## BCAN Brevican core protein in Homo sapiens

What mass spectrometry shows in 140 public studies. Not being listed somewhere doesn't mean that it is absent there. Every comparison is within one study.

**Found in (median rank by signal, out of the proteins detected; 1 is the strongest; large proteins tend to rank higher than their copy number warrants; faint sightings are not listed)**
- CA1 region of hippocampus [rank 66 of 5300 (1 study)]
- entorhinal cortex [rank 74 of 4800 (1 study)]
- perirhinal cortex [rank 79 of 4900 (1 study)]
- motor cortex [rank 71 of 3000 (1 study)]
- brain [rank 100 of 4500 (4 studies, 41 to 210)]
- cerebral cortex [rank 120 of 5500 (5 studies, 6 to 340)]
- premotor cortex [rank 130 of 3700 (1 study)]
- hippocampus [rank 140 of 4100 (4 studies, 78 to 250)]
- nucleus pulposus [rank 65 of 830 (1 study)]
- olfactory bulb [rank 150 of 3000 (2 studies, 140 to 170)]
- frontal cortex [rank 170 of 3500 (6 studies, 120 to 270)]
- hippocampal graft (Homo sapiens with Mus musculus) [rank 270 of 7600 (1 study)]
- NP/inner annulus fibrosus [rank 98 of 990 (1 study)]
- temporal cortex [rank 220 of 4800 (2 studies, 200 to 240)]
- temporal lobe [rank 210 of 3800 (1 study)]
- high-grade glioma [rank 220 of 3500 (2 studies, 140 to 310)]
- cerebrospinal fluid [rank 100 of 680 (34 studies, middle half 88 to 140)]
- substantia nigra [rank 220 of 3200 (4 studies, 170 to 520)]
- parietal cortex [rank 240 of 3700 (1 study)]
- inner annulus fibrosus [rank 130 of 970 (1 study)]
- middle temporal gyrus [rank 260 of 3200 (1 study)]
- urine [rank 180 of 1500 (5 studies, 100 to 230)]
- sensorimotor cortex [rank 270 of 3200 (1 study)]
- outer annulus fibrosus [rank 190 of 1500 (1 study)]
- amygdala [rank 200 of 1700 (1 study)]
- dentate gyrus [rank 360 of 4900 (1 study)]
- white matter [rank 230 of 2000 (6 studies, 7 to 380)]
- brainstem [rank 380 of 4000 (1 study)]
- medulla oblongata [rank 320 of 2900 (1 study)]
- brain parenchyma [rank 150 of 570 (1 study)]
- spinal cord [rank 180 of 820 (1 study)]
- glioblastoma [rank 340 of 2700 (4 studies, 200 to 1400)]
- occipital cortex [rank 400 of 3800 (1 study)]
- differentiated neural progenitor cells [rank 560 of 5900 (1 study)]
- Purkinje cells [rank 420 of 3400 (1 study)]
- cerebellum [rank 500 of 3700 (5 studies, 370 to 1000)]
- diffuse intrinsic pontine glioma cells [rank 500 of 3300 (1 study)]
- glioblastoma tumor [rank 500 of 3100 (1 study)]
- prefrontal cortex [rank 410 of 1600 (3 studies, 130 to 420)]
- vitreous humor [rank 290 of 640 (3 studies, 160 to 340)]
- LGG275 astrocytoma cells [rank 880 of 5300 (1 study)]
- midbrain organoids [rank 1100 of 6300 (1 study)]
- aqueous humor [rank 390 of 780 (5 studies, 240 to 480)]
- meninges [rank 780 of 2800 (2 studies, 460 to 1100)]
- semen [rank 440 of 720 (1 study)]
- subplate [rank 510 of 830 (1 study)]
- cortical organoids [rank 1400 of 4900 (3 studies, 810 to 1600)]
- melanoma [rank 2300 of 7300 (1 study)]
- MEL202 R625G-DEG cells [rank 2500 of 7900 (1 study)]
- myotubes [rank 2000 of 4800 (1 study)]
- 451Lu cells [rank 2300 of 4000 (1 study)]
- sperm [rank 2900 of 6300 (2 studies, 1700 to 4200)]
- UPMD2 cells [rank 2200 of 3200 (1 study)]
- cerebral organoids [rank 3200 of 5400 (3 studies, 280 to 3400)]
- iPSC-derived neural cells [rank 4200 of 8300 (1 study)]
- telencephalic organoids [rank 3500 of 5900 (1 study)]
- medulloblastoma [rank 4600 of 8200 (1 study)]
- medulloblastoma tumor [rank 4700 of 8300 (1 study)]
- choroid plexus organoids [rank 4300 of 6300 (1 study)]
- ovarian tumor [rank 5200 of 8900 (1 study)]
- iPSC-derived retinal pigment epithelium [rank 5300 of 7600 (1 study)]

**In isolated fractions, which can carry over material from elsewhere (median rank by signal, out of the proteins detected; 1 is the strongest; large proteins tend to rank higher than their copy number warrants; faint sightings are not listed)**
- glioblastoma cells, culture medium [rank 31 of 2300 (1 study)]
- prefrontal cortex, small extracellular vesicles [rank 25 of 510 (1 study)]
- angular gyrus, Sarkosyl-soluble fraction [rank 82 of 4000 (1 study)]
- angular gyrus, sarkosyl-insoluble fraction [rank 130 of 7500 (1 study)]
- Brodmann area 39 cortex, sarkosyl-insoluble fraction [rank 78 of 1200 (1 study)]
- white matter, extracellular vesicles [rank 140 of 3500 (1 study)]
- cingulate gyrus, sarkosyl-insoluble fraction [rank 80 of 1100 (1 study)]
- prefrontal cortex, large extracellular vesicles [rank 120 of 1100 (1 study)]
- cerebrospinal fluid, extracellular vesicles [rank 150 of 1300 (1 study)]
- cerebrospinal fluid, depleted of abundant proteins [rank 120 of 750 (3 studies, 75 to 120)]
- hippocampus, RIPA buffer extract [rank 300 of 4200 (1 study)]
- cerebral cortex, synaptoneurosomes [rank 340 of 5400 (1 study)]
- hippocampus, extracellular vesicles [rank 140 of 870 (1 study)]
- hippocampus, lysis buffer extract [rank 380 of 4300 (1 study)]
- frontal cortex, aggregate-depleted supernatant [rank 230 of 1500 (1 study)]
- iPSC-derived astrocytes, culture medium [rank 340 of 3100 (1 study)]
- cerebrospinal fluid, bead-enriched fraction [rank 180 of 880 (1 study)]
- caudate nucleus, extracellular vesicles [rank 190 of 840 (1 study)]
- spinal cord, synaptoneurosomes [rank 480 of 5500 (1 study)]
- cerebral cortex, microvessels [rank 540 of 6100 (1 study)]
- frontal cortex, high-speed pellet [rank 270 of 1100 (1 study)]
- frontal cortex, sarkosyl-insoluble fraction [rank 340 of 1400 (2 studies, 100 to 580)]
- retina, lysis buffer extract [rank 1100 of 4400 (1 study)]

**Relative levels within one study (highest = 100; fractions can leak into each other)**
- spinal cord 100, subplate 21, medial ganglionic eminence 17, striatum 16, down to dorsal subventricular zone 6

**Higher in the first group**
- myelomeningocele vs healthy fetuses, in amniotic fluid supernatant from human fetal pregnancies: quantified only in myelomeningocele (n=18)
- c9+FTLD-TDP vs healthy control, in brain tissue from human donors: 1.6x (n=10)
- day 70 vs day 0 of differentiation, in human cerebral organoids derived from stem cells: 1.7x (n=4)
- day 120 vs day 0 of differentiation, in human cerebral organoids derived from stem cells: 3.4x (n=4)
- cortical organoids (IDMA medium) vs undifferentiated iPSCs, in 10-week cortical organoids differentiated from human induced pluripotent stem cells vs human induced pluripotent stem cells (UCLiOO017-A-1 line): quantified only in IDMA organoid (n=3)
- cortical organoids (BrainPhys medium) vs undifferentiated iPSCs, in 10-week cortical organoids differentiated from human induced pluripotent stem cells vs human induced pluripotent stem cells (UCLiOO017-A-1 line): quantified only in BrainPhys organoid (n=3)
- 14 days of differentiation (PBS) vs undifferentiated, in human neural stem cells differentiated in culture for 14 days vs human neural stem cells in culture: quantified only in PBS (n=3)
- Ngn2-induced neurons (18 days) vs hiPSCs, in human hiPSC-derived Ngn2-induced neurons vs human hiPSCs: 7.8x (n=2)
- IGF1 supplementation vs none, day 7 of differentiation, in primary human myotubes differentiated in culture from skeletal muscle myoblasts in serum-free medium: 1.8x (n=4)
- IGF1 supplementation vs none, day 8 of differentiation, in primary human myotubes differentiated in culture from skeletal muscle myoblasts in serum-free medium: 2x (n=4)
- IGF1 supplementation vs none, day 9 of differentiation, in primary human myotubes differentiated in culture from skeletal muscle myoblasts in serum-free medium: 2.3x (n=4)
- day 3 vs day 0 of neuronal induction, 2D culture, in human ReNcell neural stem cells differentiated into neurons: 4.3x (n=2)
- day 8 vs day 0 of neuronal induction, 2D culture, in human ReNcell neural stem cells differentiated into neurons: 8.4x (n=2)
- day 18 vs day 0 of neuronal induction, 2D culture, in human ReNcell neural stem cells differentiated into neurons: 5.8x (n=2)
- day 3 vs day 0 of neuronal induction, 3D culture, in human ReNcell neural stem cells differentiated into neurons: 5.7x (n=2); this study has 2 more such comparisons
- day 90 vs day 60, in intact dorsal forebrain-enriched telencephalic organoids grown from human H9 embryonic stem cells: 1.4x (n=3)
- day 120 vs day 90, in intact dorsal forebrain-enriched telencephalic organoids grown from human H9 embryonic stem cells: 2.2x (n=3)

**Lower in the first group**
- 1% blood spike-in vs no blood, in cerebrospinal fluid from human donors: 5.1x (n=4)
- day 10 vs day 1 of differentiation, without IGF1, in primary human myotubes differentiated in culture from skeletal muscle myoblasts in serum-free medium: 2.2x (n=4)
- CKD stage 3 vs healthy controls, in urine of adult people: 3.9x (n=6)
- CKD stage 5 vs healthy controls, in urine of adult people: 20x (n=6)

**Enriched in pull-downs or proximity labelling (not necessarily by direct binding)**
- endocytosed biotinylated capture vs control capture, hypoxia, in streptavidin pull-downs from patient-derived glioblastoma culture U3047MG: 3.4x (n=3)
- surface-biotinylated capture vs control capture, hypoxia, in streptavidin pull-downs from patient-derived glioblastoma culture U3017MG: 21x (n=3)

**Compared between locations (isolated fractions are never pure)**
- density fraction 4 (endo-lysosomal-enriched EVs) vs fraction 1 (plasma membrane-enriched EVs), in extracellular vesicles isolated by density gradient from postmortem brain tissue of individuals with Alzheimer's disease: 1.7x lower (n=8)
- isolated cerebral vessels vs bulk cortical tissue, in cortical brain tissue of healthy adult humans: 9.5x lower (n=4)
- extracellular vesicles vs input CSF, in Homo sapiens cerebrospinal fluid: 2.1x lower (n=2, technical repeats)
- CD44-negative GLAST-negative oligodendrocyte-like cells vs CD44-positive GLAST-positive astrocyte-like cells, in sorted cells of the IDH1-mutant astrocytoma-derived line LGG275 after growth factor withdrawal: 1.6x lower (n=3)
- large EVs vs small EVs, both from non-demented controls, in Homo sapiens prefrontal cortex: 5.8x lower (n=3, technical repeats)
- spinal cord vs cerebral cortex, in formalin-fixed paraffin-embedded mid-gestation human fetal brain tissue (14-16 gestational weeks): 13x higher (n=6)
- white matter vs cortex in control brain, in laser-microdissected formalin-fixed post-mortem human brain tissue: 1.8x higher (n=3)